Title: Saccharomyces cerevisiae Structure-specific endonuclease subunit SLX4 (SLX4)

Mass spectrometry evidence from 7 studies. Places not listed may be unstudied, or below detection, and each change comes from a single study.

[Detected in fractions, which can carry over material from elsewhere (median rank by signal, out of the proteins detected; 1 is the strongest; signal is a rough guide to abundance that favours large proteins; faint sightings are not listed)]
cultured cells, chromatin; no. 840 of 4600 (1 study)

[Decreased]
Zeocin vs untreated, in wild-type cells — chromatin fraction of alpha-factor G1-arrested Saccharomyces cerevisiae cells — 1.8x (n=3)
Zeocin vs untreated, in arp8 deletion cells — whole-cell extract of alpha-factor G1-arrested Saccharomyces cerevisiae cells — 1.4x (n=3)
desiccated and rehydrated soluble fraction vs total lysate — clarified lysate of Saccharomyces cerevisiae BY4742 cells from log-phase culture — 1.8x (n=3)

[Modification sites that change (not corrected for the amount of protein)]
S486 phosphorylation (Q12098): rapamycin for 1 h vs untreated, in npr1 deletion cells — Saccharomyces cerevisiae cells grown in synthetic dextrose complete medium — 1.5x lower (n=3)
S486 phosphorylation (Q12098): heat shock vs exponential growth, both untreated — Saccharomyces cerevisiae cells grown in SD medium — 2.5x lower (n=3)
S486 phosphorylation (Q12098): starvation vs exponential growth — Saccharomyces cerevisiae BY4741 cells — quantified only in Exponential (n=2)
S499 phosphorylation (Q12098): nitrogen starvation vs exponential growth, wild type — Saccharomyces cerevisiae wild-type cells grown in synthetic dextrose complete medium — 1.6x lower (n=6)
T72 phosphorylation (Q12098): nitrogen starvation vs exponential growth, wild type — Saccharomyces cerevisiae wild-type cells grown in synthetic dextrose complete medium — 1.9x lower (n=6)